Anopheles gambiae Ars2 – Serrate RNA effector molecule homolog

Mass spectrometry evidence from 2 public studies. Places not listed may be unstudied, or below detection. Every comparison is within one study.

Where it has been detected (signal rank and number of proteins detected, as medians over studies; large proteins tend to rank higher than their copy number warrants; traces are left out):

• Ag55 cells (Anopheles gambiae with Autographa californica multiple nucleopolyhedrovirus) — rank 490 of 1300 (1 study)
• salivary gland — rank 770 of 2600 (1 study)
• salivary gland (Anopheles gambiae with Plasmodium berghei) — rank 890 of 3000 (1 study)